PLPP3, acidPPc domain-containing protein in Gallus gallus

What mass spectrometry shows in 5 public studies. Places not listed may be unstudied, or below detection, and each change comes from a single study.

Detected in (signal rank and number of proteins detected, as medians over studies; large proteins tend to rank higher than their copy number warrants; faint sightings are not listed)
• brain; #1300 of 6300 (1 study)
• liver; #2000 of 5300 (1 study)
• midbrain; #2200 of 5800 (1 study)
• chondrogenic micromass culture; #3400 of 5900 (1 study)

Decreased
• chondrogenic micromass cultures from chicken embryonic limb bud chondroprogenitor cells | day 15 vs day 1 of chondrogenic culture | quantified only in Day 1 (n=3)

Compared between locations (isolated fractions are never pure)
• Gallus gallus embryo cells | migrasomes (collagen) vs cell body | 3.9x higher (n=3)
• Gallus gallus embryo cells | migrasomes (trypsin) vs cell body | 3.8x higher (n=2)